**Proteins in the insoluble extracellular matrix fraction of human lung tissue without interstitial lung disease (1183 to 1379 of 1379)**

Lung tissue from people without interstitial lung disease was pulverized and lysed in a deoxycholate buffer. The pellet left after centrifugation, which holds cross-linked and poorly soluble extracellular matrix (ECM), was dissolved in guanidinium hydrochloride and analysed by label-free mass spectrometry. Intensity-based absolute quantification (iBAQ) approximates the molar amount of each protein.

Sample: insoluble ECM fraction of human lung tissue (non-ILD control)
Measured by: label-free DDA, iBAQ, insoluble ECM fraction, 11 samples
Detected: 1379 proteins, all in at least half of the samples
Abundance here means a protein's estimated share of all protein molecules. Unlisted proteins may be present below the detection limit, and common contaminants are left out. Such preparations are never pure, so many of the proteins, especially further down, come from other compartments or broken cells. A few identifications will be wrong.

Rank	Gene name	Description	Amount (ppm)	Known location
1183	PSMC5	26S proteasome regulatory subunit 8	5.3	cytoplasm and nucleus
1184	TRIP12	E3 ubiquitin-protein ligase TRIP12	5.3	nucleus and nucleoplasm
1185	TXNL1	Thioredoxin-like protein 1	5.2	cytoplasm and nucleus
1186	SERPINF1	Pigment epithelium-derived factor	5.2	secreted and melanosome
1187	CORO1B	Coronin-1B	5.2	cytoplasm and cytoskeleton
1188	GSR	Glutathione reductase, mitochondrial	5.1	mitochondrion and cytoplasm
1189	SERPINE1	Plasminogen activator inhibitor 1	5	secreted
1190	RUVBL1	RuvB-like 1	5	nucleus and nucleoplasm
1191	PGM2	Phosphopentomutase	5	cytoplasm and cytosol
1192	PON2	Serum paraoxonase/arylesterase 2	5	membrane
1193	PURA	Transcriptional activator protein Pur-alpha	5	nucleus
1194	AP2A1	AP-2 complex subunit alpha-1	5	cell membrane and membrane
1195	AHCY	Adenosylhomocysteinase	5	cytoplasm and melanosome
1196	DKC1	H/ACA ribonucleoprotein complex subunit DKC1	4.9	nucleus and nucleolus
1197	PSMC1	26S proteasome regulatory subunit 4	4.9	cytoplasm and nucleus
1198	GMPPB	Mannose-1-phosphate guanylyltransferase catalytic subunit beta	4.9	cytoplasm
1199	FKBP2	Peptidyl-prolyl cis-trans isomerase FKBP2	4.9	endoplasmic reticulum
1200	HYOU1	Hypoxia up-regulated protein 1	4.9	endoplasmic reticulum
1201	EIF2S3	Eukaryotic translation initiation factor 2 subunit 3	4.9	cytoplasm and cytosol
1202	MDK	Midkine	4.9	secreted
1203	MAGT1	Dolichyl-diphosphooligosaccharide--protein glycosyltransferase subunit MAGT1	4.8	cell membrane and endoplasmic reticulum
1204	MTA2	Metastasis-associated protein MTA2	4.8	nucleus
1205	DDAH1	N(G),N(G)-dimethylarginine dimethylaminohydrolase 1	4.8	
1206	OXSR1	Serine/threonine-protein kinase OSR1	4.8	cytoplasm
1207	DDI2	Protein DDI1 homolog 2	4.8	cytoplasm and cytosol
1208	CNPY2	Protein canopy homolog 2	4.8	endoplasmic reticulum
1209	IGSF10	Immunoglobulin superfamily member 10	4.7	secreted
1210	CYP27A1	Sterol 26-hydroxylase, mitochondrial	4.7	mitochondrion
1211	EIF3I	Eukaryotic translation initiation factor 3 subunit I	4.7	cytoplasm
1212	APEX1	DNA repair nuclease/redox regulator APEX1	4.6	nucleus and nucleolus
1213	RANBP1	Ran-specific GTPase-activating protein	4.6	
1214	CYFIP1	Cytoplasmic FMR1-interacting protein 1	4.6	cytoplasm and perinuclear region
1215	IARS2	Isoleucine--tRNA ligase, mitochondrial	4.6	mitochondrion
1216	SEPTIN10	Septin-10	4.6	cytoplasm and cytoskeleton
1217	COPS6	COP9 signalosome complex subunit 6	4.6	nucleus and cytoplasm
1218	MMP2	72 kDa type IV collagenase	4.6	secreted and extracellular space
1219	SEC24C	Protein transport protein Sec24C	4.5	cytoplasmic vesicle and copii-coated vesicle membrane
1220	PSMB3	Proteasome subunit beta type-3	4.5	cytoplasm and nucleus
1221	AGPS	Alkyldihydroxyacetonephosphate synthase, peroxisomal	4.5	peroxisome
1222	ARHGAP1	Rho GTPase-activating protein 1	4.5	cytoplasm
1223	PSMC6	26S proteasome regulatory subunit 10B	4.5	cytoplasm and nucleus
1224	ATIC	Bifunctional purine biosynthesis protein ATIC	4.5	cytoplasm and cytosol
1225	CNRIP1	CB1 cannabinoid receptor-interacting protein 1	4.5	
1226	PROS1	Vitamin K-dependent protein S	4.5	secreted
1227	MME	Neprilysin	4.5	cell membrane
1228	NDUFA5	NADH dehydrogenase [ubiquinone] 1 alpha subcomplex subunit 5	4.4	mitochondrion
1229	PSMC2	26S proteasome regulatory subunit 7	4.4	cytoplasm
1230	PTX3	Pentraxin-related protein PTX3	4.4	secreted
1231	PDXK	Pyridoxal kinase	4.4	cytoplasm and cytosol
1232	FHL2	Four and a half LIM domains protein 2	4.4	cytoplasm and nucleus
1233	PSMD12	26S proteasome non-ATPase regulatory subunit 12	4.4	
1234	ITGAV	Integrin alpha-V	4.4	cell membrane and cell junction
1235	FKBP4	Peptidyl-prolyl cis-trans isomerase FKBP4	4.4	cytoplasm and cytosol
1236	PSMD7	26S proteasome non-ATPase regulatory subunit 7	4.4	
1237	COL2A1	Collagen alpha-1(II) chain	4.4	secreted and extracellular space
1238	STIP1	Stress-induced-phosphoprotein 1	4.4	cytoplasm and nucleus
1239	PSMC4	26S proteasome regulatory subunit 6B	4.3	cytoplasm and nucleus
1240	MZB1	Marginal zone B- and B1-cell-specific protein	4.3	endoplasmic reticulum and secreted
1241	GNPDA1	Glucosamine-6-phosphate deaminase 1	4.3	cytoplasm
1242	SULT1A1	Sulfotransferase 1A1	4.3	cytoplasm
1243	HPRT1	Hypoxanthine-guanine phosphoribosyltransferase	4.3	cytoplasm
1244	DLAT	Dihydrolipoyllysine-residue acetyltransferase component of pyruvate dehydrogenase complex, mitochondrial	4.3	mitochondrion
1245	RSL1D1	Ribosomal L1 domain-containing protein 1	4.2	nucleus and nucleolus
1246	TCP1	T-complex protein 1 subunit alpha	4.2	cytoplasm and cytosol
1247	MYO1F	Unconventional myosin-If	4.2	
1248	MPP1	55 kDa erythrocyte membrane protein	4.2	cell membrane and cell projection
1249	PAPLN	Papilin	4.2	secreted
1250	SNX2	Sorting nexin-2	4.2	early endosome membrane and cell projection
1251	WNK1	Serine/threonine-protein kinase WNK1	4.1	cytoplasm and nucleus
1252	SF3B3	Splicing factor 3B subunit 3	4.1	nucleus
1253	PSMD2	26S proteasome non-ATPase regulatory subunit 2	4.1	
1254	COL11A1	Collagen alpha-1(XI) chain	4.1	secreted and extracellular space
1255	CHRD	Chordin	4.1	secreted
1256	CTNNB1	Catenin beta-1	4.1	cytoplasm and nucleus
1257	RNF123	E3 ubiquitin-protein ligase RNF123	4.1	cytoplasm
1258	SORBS3	Vinexin	4.1	cell junction and cytoplasm
1259	FBN2	Fibrillin-2	4.1	secreted and extracellular space
1260	LRRC17	Leucine-rich repeat-containing protein 17	4.1	secreted and extracellular space
1261	MUC1	Mucin-1	4.1	apical cell membrane and secreted
1262	EIF3B	Eukaryotic translation initiation factor 3 subunit B	4.1	cytoplasm and stress granule
1263	EPPK1	Epiplakin	4.1	cytoplasm and cytoskeleton
1264	TPP2	Tripeptidyl-peptidase 2	4.1	cytoplasm and nucleus
1265	EMD	Emerin	4.1	nucleus
1266	TNR	Tenascin-R	4	secreted and extracellular space
1267	MANF	Mesencephalic astrocyte-derived neurotrophic factor	4	secreted and endoplasmic reticulum
1268	PSMD1	26S proteasome non-ATPase regulatory subunit 1	4	
1269	OLA1	Obg-like ATPase 1	4	cytoplasm and nucleus
1270	STAB1	Stabilin-1	4	membrane
1271	ERAP1	Endoplasmic reticulum aminopeptidase 1	4	endoplasmic reticulum
1272	AP2B1	AP-2 complex subunit beta	4	cell membrane and membrane
1273	TXNRD1	Thioredoxin reductase 1, cytoplasmic	4	cytoplasm and nucleus
1274	TNPO1	Transportin-1	4	cytoplasm and nucleus
1275	NSF	Vesicle-fusing ATPase	4	cytoplasm
1276	PARP4	Protein mono-ADP-ribosyltransferase PARP4	4	cytoplasm and nucleus
1277	GRHPR	Glyoxylate reductase/hydroxypyruvate reductase	3.9	
1278	ACAA1	3-ketoacyl-CoA thiolase, peroxisomal	3.9	peroxisome
1279	MUC5B	Mucin-5B	3.9	secreted
1280	TAF15	TATA-binding protein-associated factor 2N	3.9	nucleus and cytoplasm
1281	PAICS	Bifunctional phosphoribosylaminoimidazole carboxylase/phosphoribosylaminoimidazole succinocarboxamide synthetase	3.9	
1282	MMRN1	Multimerin-1	3.8	secreted
1283	PA2G4	Proliferation-associated protein 2G4	3.8	cytoplasm and nucleus
1284	CD84	SLAM family member 5	3.8	cell membrane
1285	IGHV5-51	Immunoglobulin heavy variable 5-51	3.8	secreted and cell membrane
1286	TCIRG1	V-type proton ATPase 116 kDa subunit a 3	3.8	membrane
1287	MYO6	Unconventional myosin-VI	3.8	Golgi and nucleus
1288	TPPP	Tubulin polymerization-promoting protein	3.8	Golgi and cytoplasm
1289	SCGB3A1	Secretoglobin family 3A member 1	3.8	secreted
1290	SAP18	Histone deacetylase complex subunit SAP18	3.7	nucleus and cytoplasm
1291	GET3	ATPase GET3	3.7	cytoplasm and endoplasmic reticulum
1292	AP1B1	AP-1 complex subunit beta-1	3.7	Golgi and cytoplasmic vesicle
1293	SUCLG2	Succinate--CoA ligase [GDP-forming] subunit beta, mitochondrial	3.7	mitochondrion
1294	NUTF2	Nuclear transport factor 2	3.7	cytoplasm and cytosol
1295	GMPR	GMP reductase 1	3.7	
1296	JUP	Junction plakoglobin	3.7	cell junction and adherens junction
1297	GFUS	GDP-L-fucose synthase	3.7	
1298	KHSRP	Far upstream element-binding protein 2	3.7	nucleus and cytoplasm
1299	PFAS	Phosphoribosylformylglycinamidine synthase	3.7	cytoplasm
1300	USP5	Ubiquitin carboxyl-terminal hydrolase 5	3.6	cytoplasm and stress granule
1301	DSP	Desmoplakin	3.6	cell junction and desmosome
1302	COPG2	Coatomer subunit gamma-2	3.6	cytoplasm and cytosol
1303	PSMD3	26S proteasome non-ATPase regulatory subunit 3	3.6	
1304	TJP1	Tight junction protein 1	3.6	cell membrane and cell junction
1305	DBN1	Drebrin	3.6	cytoplasm and cell projection
1306	EIF4G1	Eukaryotic translation initiation factor 4 gamma 1	3.6	cytoplasm and nucleus
1307	B4GALT1	Beta-1,4-galactosyltransferase 1	3.6	Golgi and cell membrane
1308	CD74	HLA class II histocompatibility antigen gamma chain	3.6	cell membrane and endoplasmic reticulum
1309	LGALS7	Galectin-7	3.6	cytoplasm and nucleus
1310	OGDH	2-oxoglutarate dehydrogenase complex component E1	3.6	mitochondrion and nucleus
1311	DYNC1H1	Cytoplasmic dynein 1 heavy chain 1	3.5	cytoplasm and cytoskeleton
1312	TARS1	Threonine--tRNA ligase 1, cytoplasmic	3.5	cytoplasm
1313	PSMB8	Proteasome subunit beta type-8	3.5	cytoplasm and nucleus
1314	PLSCR4	Phospholipid scramblase 4	3.5	cell membrane and nucleus
1315	MPST	3-mercaptopyruvate sulfurtransferase	3.5	cytoplasm and mitochondrion
1316	KIF5B	Kinesin-1 heavy chain	3.5	cytoplasm and cytoskeleton
1317	RARRES1	Retinoic acid receptor responder protein 1	3.4	membrane and secreted
1318	MTHFD1	C-1-tetrahydrofolate synthase, cytoplasmic	3.4	cytoplasm
1319	ADAMTSL3	ADAMTS-like protein 3	3.4	secreted and extracellular space
1320	SFN	14-3-3 protein sigma	3.4	cytoplasm and nucleus
1321	RER1	Protein RER1	3.4	Golgi
1322	ERP29	Endoplasmic reticulum resident protein 29	3.4	endoplasmic reticulum and melanosome
1323	UTRN	Utrophin	3.4	postsynaptic cell membrane and cytoplasm
1324	EIF2S1	Eukaryotic translation initiation factor 2 subunit 1	3.4	cytoplasm and stress granule
1325	ALDH1B1	Aldehyde dehydrogenase X, mitochondrial	3.4	mitochondrion
1326	ADD1	Alpha-adducin	3.3	cytoplasm and cytoskeleton
1327	ATP13A1	Endoplasmic reticulum transmembrane helix translocase	3.3	endoplasmic reticulum
1328	GAA	Lysosomal alpha-glucosidase	3.3	lysosome
1329	PTPRC	Receptor-type tyrosine-protein phosphatase C	3.3	cell membrane and membrane raft
1330	MOGS	Mannosyl-oligosaccharide glucosidase	3.3	endoplasmic reticulum
1331	TFRC	Transferrin receptor protein 1	3.3	cell membrane and melanosome
1332	ATG3	Ubiquitin-like-conjugating enzyme ATG3	3.2	cytoplasm
1333	SPATA18	Mitochondria-eating protein	3.2	cytoplasm and cytosol
1334	COMP	Cartilage oligomeric matrix protein	3.2	secreted and extracellular space
1335	UBE2O	(E3-independent) E2 ubiquitin-conjugating enzyme	3.2	cytoplasm and nucleus
1336	TSGA10	Testis-specific gene 10 protein	3.2	cytoplasm and cytoskeleton
1337	RUVBL2	RuvB-like 2	3.2	nucleus and nucleoplasm
1338	SMC3	Structural maintenance of chromosomes protein 3	3.2	nucleus and chromosome
1339	AKAP12	A-kinase anchor protein 12	3.2	cytoplasm and cell cortex
1340	PSMD11	26S proteasome non-ATPase regulatory subunit 11	3.1	nucleus and cytoplasm
1341	GLS	Glutaminase kidney isoform, mitochondrial	3.1	mitochondrion and cytoplasm
1342	HADH	Hydroxyacyl-coenzyme A dehydrogenase, mitochondrial	3.1	mitochondrion
1343	MRC1	Macrophage mannose receptor 1	3	endosome membrane and cell membrane
1344	EIF2S2	Eukaryotic translation initiation factor 2 subunit 2	3	cytoplasm and cytosol
1345	SORBS1	Sorbin and SH3 domain-containing protein 1	3	cell junction and adherens junction
1346	AKR7A2	Aflatoxin B1 aldehyde reductase member 2	2.9	mitochondrion and Golgi
1347	XPO7	Exportin-7	2.9	cytoplasm and nucleus
1348	MAP4	Microtubule-associated protein 4	2.9	cytoplasm and cytoskeleton
1349	ALDH3B1	Aldehyde dehydrogenase family 3 member B1	2.9	cell membrane
1350	APEH	Acylamino-acid-releasing enzyme	2.9	cytoplasm
1351	CAND1	Cullin-associated NEDD8-dissociated protein 1	2.9	cytoplasm and nucleus
1352	SEC23B	Protein transport protein Sec23B	2.8	cytoplasmic vesicle and copii-coated vesicle membrane
1353	CILP2	Cartilage intermediate layer protein 2	2.8	secreted and extracellular space
1354	MMP7	Matrilysin	2.8	secreted and extracellular space
1355	SEPTIN8	Septin-8	2.7	cytoplasm and cytoskeleton
1356	TEKT3	Tektin-3	2.7	cytoplasm and cytoskeleton
1357	BPIFA1	BPI fold-containing family A member 1	2.7	secreted
1358	HDLBP	Vigilin	2.7	cytoplasm and nucleus
1359	ITGAX	Integrin alpha-X	2.7	membrane
1360	RNASET2	Ribonuclease T2	2.6	secreted and lysosome
1361	ABCA3	Phospholipid-transporting ATPase ABCA3	2.6	endosome and multivesicular body membrane
1362	AKR1C1	Aldo-keto reductase family 1 member C1	2.6	cytoplasm and cytosol
1363	CEP135	Centrosomal protein of 135 kDa	2.5	cytoplasm and cytoskeleton
1364	LMOD1	Leiomodin-1	2.5	cytoplasm and myofibril
1365	HDGFL3	Hepatoma-derived growth factor-related protein 3	2.4	nucleus
1366	PAFAH1B3	Platelet-activating factor acetylhydrolase IB subunit alpha1	2.4	cytoplasm
1367	MXRA5	Matrix-remodeling-associated protein 5	2.4	secreted
1368	CROCC2	Ciliary rootlet coiled-coil protein 2	2.4	
1369	S100A12	Protein S100-A12	2.4	secreted and cytoplasm
1370	TUBB3	Tubulin beta-3 chain	2.3	cytoplasm and cytoskeleton
1371	UBE2V2	Ubiquitin-conjugating enzyme E2 variant 2	2.2	
1372	SORD	Sorbitol dehydrogenase	2.2	mitochondrion and cell projection
1373	COX6A1	Cytochrome c oxidase subunit 6A1, mitochondrial	2.1	mitochondrion
1374	LRPPRC	Leucine-rich PPR motif-containing protein, mitochondrial	2.1	mitochondrion and nucleus
1375	NNMT	Nicotinamide N-methyltransferase	2	cytoplasm
1376	LRP1	Prolow-density lipoprotein receptor-related protein 1	1.9	cell membrane and membrane
1377	UGGT1	UDP-glucose:glycoprotein glucosyltransferase 1	1.9	endoplasmic reticulum
1378	MUC5AC	Mucin-5AC	1.8	secreted
1379	MACF1	Microtubule-actin cross-linking factor 1, isoforms 1/2/3/4/5	1.6	cytoplasm and cytoskeleton